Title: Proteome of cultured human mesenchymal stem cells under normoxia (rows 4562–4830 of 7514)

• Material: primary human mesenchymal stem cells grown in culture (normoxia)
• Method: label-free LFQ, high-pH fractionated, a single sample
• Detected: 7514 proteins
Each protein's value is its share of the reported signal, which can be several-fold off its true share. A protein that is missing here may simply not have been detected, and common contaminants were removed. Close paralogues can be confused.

4562. INTS12 [10 ppm]
4563. TTC19 [10 ppm]
4564. HPS5 [10 ppm]
4565. OSBPL5 [10 ppm]
4566. CAAP1 [10 ppm]
4567. C19orf25 [10 ppm]
4568. MED29 [10 ppm]
4569. TADA3 [10 ppm]
4570. CIR1 [10 ppm]
4571. CTH [10 ppm]
4572. SLC35F6 [10 ppm]
4573. SYTL4 [10 ppm]
4574. UBR2 [10 ppm]
4575. SIK3 [10 ppm]
4576. HNMT [10 ppm]
4577. ARMC10 [10 ppm]
4578. YPEL5 [10 ppm]
4579. TIMM10B [10 ppm]
4580. MSI2 [10 ppm]
4581. GRAMD1A [10 ppm]
4582. TMX2 [10 ppm]
4583. ZNF106 [10 ppm]
4584. RCOR3 [10 ppm]
4585. FAM120C [10 ppm]
4586. RXRB [10 ppm]
4587. SCLY [10 ppm]
4588. MRPL21 [10 ppm]
4589. YEATS4 [10 ppm]
4590. ENDOD1 [10 ppm]
4591. VARS2 [10 ppm]
4592. ZNF668 [10 ppm]
4593. ARHGAP31 [10 ppm]
4594. RAB22A [10 ppm]
4595. ZNF22 [10 ppm]
4596. C19orf47 [10 ppm]
4597. BBX [10 ppm]
4598. GCSH [10 ppm]
4599. POSTN [10 ppm]
4600. MTNAP1 [10 ppm]
4601. PSMG3 [10 ppm]
4602. CABIN1 [10 ppm]
4603. ARMC9 [10 ppm]
4604. BACH1 [10 ppm]
4605. MECR [10 ppm]
4606. RBSN [10 ppm]
4607. DNAJB14 [10 ppm]
4608. DGKZ [10 ppm]
4609. TCIRG1 [10 ppm]
4610. SIRT1 [10 ppm]
4611. CDR2L [10 ppm]
4612. TLE3 [10 ppm]
4613. NT5C3A [10 ppm]
4614. CNOT4 [10 ppm]
4615. CDC16 [10 ppm]
4616. RPAP1 [10 ppm]
4617. NAGPA [10 ppm]
4618. BRD1 [9.9 ppm]
4619. UFSP2 [9.9 ppm]
4620. ZNF146 [9.9 ppm]
4621. DUS2 [9.9 ppm]
4622. SAP30L [9.9 ppm]
4623. CXXC1 [9.9 ppm]
4624. ARNT [9.9 ppm]
4625. ORC3 [9.9 ppm]
4626. TAF6 [9.9 ppm]
4627. TOX4 [9.9 ppm]
4628. TBC1D10A [9.8 ppm]
4629. CEP85 [9.8 ppm]
4630. SCO1 [9.8 ppm]
4631. POLR2G [9.8 ppm]
4632. RIOK2 [9.8 ppm]
4633. TRAPPC2L [9.8 ppm]
4634. MRPL52 [9.8 ppm]
4635. SHANK1 [9.8 ppm]
4636. C18orf21 [9.8 ppm]
4637. PLEKHF1 [9.8 ppm]
4638. EVI5 [9.8 ppm]
4639. ABHD17B [9.7 ppm]
4640. CASP2 [9.7 ppm]
4641. RSBN1 [9.7 ppm]
4642. HINT3 [9.7 ppm]
4643. SSH3 [9.7 ppm]
4644. INTS14 [9.7 ppm]
4645. CRIPT [9.7 ppm]
4646. NDUFC2/NDUFC2-KCTD14 [9.7 ppm]
4647. DCAF16 [9.7 ppm]
4648. TGFBRAP1 [9.7 ppm]
4649. PIK3R1 [9.7 ppm]
4650. AMOTL2 [9.7 ppm]
4651. SSR1 [9.7 ppm]
4652. SLU7 [9.6 ppm]
4653. PRIM2 [9.6 ppm]
4654. KIRREL1 [9.6 ppm]
4655. PUDP [9.6 ppm]
4656. TPRKB [9.6 ppm]
4657. ZNF574 [9.6 ppm]
4658. CTDSPL2 [9.6 ppm]
4659. SAMD9L [9.6 ppm]
4660. DPYSL4 [9.6 ppm]
4661. FMNL2 [9.6 ppm]
4662. ORC2 [9.6 ppm]
4663. PRAG1 [9.6 ppm]
4664. TOPBP1 [9.6 ppm]
4665. SPATA20 [9.6 ppm]
4666. ASAP3 [9.5 ppm]
4667. FDFT1 [9.5 ppm]
4668. PRPF38A [9.5 ppm]
4669. FAM120B [9.5 ppm]
4670. TAF7 [9.5 ppm]
4671. NHSL3 [9.5 ppm]
4672. ATXN3 [9.5 ppm]
4673. GNPDA2 [9.5 ppm]
4674. AGTPBP1 [9.5 ppm]
4675. DHPS [9.5 ppm]
4676. TNFAIP8L2 [9.5 ppm]
4677. CTSH [9.5 ppm]
4678. ZNHIT2 [9.5 ppm]
4679. ERCC1 [9.5 ppm]
4680. LPIN2 [9.4 ppm]
4681. LLPH [9.4 ppm]
4682. MET [9.4 ppm]
4683. SAMD1 [9.4 ppm]
4684. DMAP1 [9.4 ppm]
4685. HSCB [9.4 ppm]
4686. CPNE7 [9.4 ppm]
4687. PIK3AP1 [9.4 ppm]
4688. PKP4 [9.4 ppm]
4689. ECD [9.4 ppm]
4690. TIPIN [9.4 ppm]
4691. ZNF672 [9.4 ppm]
4692. TMUB1 [9.4 ppm]
4693. ZFC3H1 [9.4 ppm]
4694. DIS3L [9.4 ppm]
4695. RMND5A [9.4 ppm]
4696. NR2C2AP [9.4 ppm]
4697. BAZ2A [9.4 ppm]
4698. POLR2M [9.4 ppm]
4699. HYI [9.4 ppm]
4700. NLRP1 [9.4 ppm]
4701. TERF2 [9.4 ppm]
4702. NIN [9.4 ppm]
4703. BSPRY [9.3 ppm]
4704. METTL16 [9.3 ppm]
4705. BRD2 [9.3 ppm]
4706. DNAL1 [9.3 ppm]
4707. TCEAL4 [9.3 ppm]
4708. TLE5 [9.3 ppm]
4709. CWF19L2 [9.3 ppm]
4710. PTPN2 [9.3 ppm]
4711. TMEM230 [9.3 ppm]
4712. ARHGAP25 [9.3 ppm]
4713. RANBP6 [9.3 ppm]
4714. PRKRIP1 [9.3 ppm]
4715. MAP3K5 [9.3 ppm]
4716. CNST [9.3 ppm]
4717. EXD2 [9.3 ppm]
4718. CEPT1 [9.2 ppm]
4719. MPHOSPH6 [9.2 ppm]
4720. POLG [9.2 ppm]
4721. RFX1 [9.2 ppm]
4722. LIN54 [9.2 ppm]
4723. RAB31 [9.2 ppm]
4724. NAA16 [9.2 ppm]
4725. FER [9.2 ppm]
4726. SLC12A2 [9.2 ppm]
4727. MRM1 [9.2 ppm]
4728. DDHD2 [9.2 ppm]
4729. ABHD16A [9.2 ppm]
4730. TDP1 [9.2 ppm]
4731. RPUSD2 [9.2 ppm]
4732. FABP3 [9.2 ppm]
4733. TRIQK [9.2 ppm]
4734. ALMS1 [9.1 ppm]
4735. ZMIZ1 [9.1 ppm]
4736. FAM234A [9.1 ppm]
4737. SHKBP1 [9.1 ppm]
4738. DDB2 [9.1 ppm]
4739. MCRS1 [9.1 ppm]
4740. UQCC2 [9.1 ppm]
4741. POLR3C [9.1 ppm]
4742. SLC35E1 [9.1 ppm]
4743. SNIP1 [9.1 ppm]
4744. RBMS3 [9.1 ppm]
4745. RGL2 [9.1 ppm]
4746. CLYBL [9.1 ppm]
4747. ANKRD54 [9.1 ppm]
4748. RPS19BP1 [9.1 ppm]
4749. MAPKAPK3 [9.1 ppm]
4750. USP34 [9.1 ppm]
4751. CHST14 [9.1 ppm]
4752. NUDT11 [9 ppm]
4753. ZBTB21 [9 ppm]
4754. HSF1 [9 ppm]
4755. TRAPPC10 [9 ppm]
4756. MTIF3 [9 ppm]
4757. GGCX [9 ppm]
4758. KAT8 [9 ppm]
4759. SMARCD1 [9 ppm]
4760. COQ6 [9 ppm]
4761. TBRG4 [9 ppm]
4762. PRPF39 [9 ppm]
4763. AARS2 [9 ppm]
4764. GALNT5 [9 ppm]
4765. CDS2 [9 ppm]
4766. ANTXR2 [9 ppm]
4767. ZKSCAN1 [9 ppm]
4768. ALDH5A1 [9 ppm]
4769. PPIP5K1 [8.9 ppm]
4770. RALGAPB [8.9 ppm]
4771. HEATR3 [8.9 ppm]
4772. TAF10 [8.9 ppm]
4773. MED24 [8.9 ppm]
4774. EFR3A [8.9 ppm]
4775. DMXL1 [8.9 ppm]
4776. SEPHS2 [8.9 ppm]
4777. FTSJ1 [8.9 ppm]
4778. MTIF2 [8.9 ppm]
4779. EIF4E2 [8.9 ppm]
4780. SUZ12 [8.9 ppm]
4781. ATP11B [8.9 ppm]
4782. ZNF800 [8.9 ppm]
4783. INPP1 [8.9 ppm]
4784. KDM3A [8.9 ppm]
4785. SLC30A1 [8.9 ppm]
4786. NFYC [8.9 ppm]
4787. SIRT6 [8.9 ppm]
4788. MARF1 [8.9 ppm]
4789. NR2C2 [8.9 ppm]
4790. BLZF1 [8.9 ppm]
4791. MAN2C1 [8.9 ppm]
4792. COX7A2L [8.8 ppm]
4793. SLC38A10 [8.8 ppm]
4794. C2orf49 [8.8 ppm]
4795. BORCS5 [8.8 ppm]
4796. GGACT [8.8 ppm]
4797. C1orf50 [8.8 ppm]
4798. MRPL20 [8.8 ppm]
4799. CDC42EP2 [8.8 ppm]
4800. CHMP6 [8.8 ppm]
4801. MRPL24 [8.8 ppm]
4802. RNASEL [8.8 ppm]
4803. MBD3 [8.8 ppm]
4804. KIAA1191 [8.8 ppm]
4805. DENND2B [8.8 ppm]
4806. PMM1 [8.8 ppm]
4807. ANAPC10 [8.8 ppm]
4808. CBX2 [8.8 ppm]
4809. RMC1 [8.7 ppm]
4810. ELOVL5 [8.7 ppm]
4811. TMEM109 [8.7 ppm]
4812. IFIT3 [8.7 ppm]
4813. ARHGAP27 [8.7 ppm]
4814. TANGO6 [8.7 ppm]
4815. CFAP298 [8.7 ppm]
4816. EMC7 [8.7 ppm]
4817. UBAC1 [8.7 ppm]
4818. MGAT1 [8.7 ppm]
4819. NELFCD [8.7 ppm]
4820. C4BPA [8.7 ppm]
4821. SCAMP4 [8.7 ppm]
4822. PCIF1 [8.7 ppm]
4823. CYBRD1 [8.7 ppm]
4824. NDUFA3 [8.7 ppm]
4825. SLFN11 [8.7 ppm]
4826. FADS2 [8.7 ppm]
4827. CDKAL1 [8.7 ppm]
4828. C2orf69 [8.7 ppm]
4829. BLOC1S4 [8.7 ppm]
4830. B3GLCT [8.7 ppm]